Title: PF3D7_0927600, RNA-binding protein, putative in Plasmodium falciparum

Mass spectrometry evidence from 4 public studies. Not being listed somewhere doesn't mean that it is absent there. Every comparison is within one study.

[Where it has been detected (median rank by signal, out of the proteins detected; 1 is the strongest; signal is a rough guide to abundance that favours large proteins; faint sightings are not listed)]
cultured cells (Plasmodium falciparum with Homo sapiens); rank 1400 of 2600 (1 study)
asexual blood stage (Plasmodium falciparum with Homo sapiens); rank 2400 of 5900 (1 study)
cultured cells; rank 2200 of 3800 (2 studies, 2100 to 2400)
gametocytes; rank 2600 of 4300 (1 study)

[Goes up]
GD1 knockout vs wild type, day 5 — Plasmodium falciparum gametocytes in cultured human red blood cells — 1.6× (n=5)